== Translation initiation factor IF-2 (infB) in Bordetella pertussis ==

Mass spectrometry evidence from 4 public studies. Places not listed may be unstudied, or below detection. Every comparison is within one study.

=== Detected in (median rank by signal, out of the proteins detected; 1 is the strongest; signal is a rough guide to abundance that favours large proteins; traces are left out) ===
  cultured cells  rank 260 of 1500 (4 studies, 180 to 380)

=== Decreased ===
  JN1 rplN 5'-UTR mutant vs wild type [Bordetella pertussis Tohama I bacterial cells grown in Stainer-Scholte medium]: 2.4x (n=3)
  JN1 rplN 5'-UTR mutant vs wild type [TCA-precipitated culture supernatant of Bordetella pertussis Tohama I grown in Stainer-Scholte medium]: 1.7x (n=3)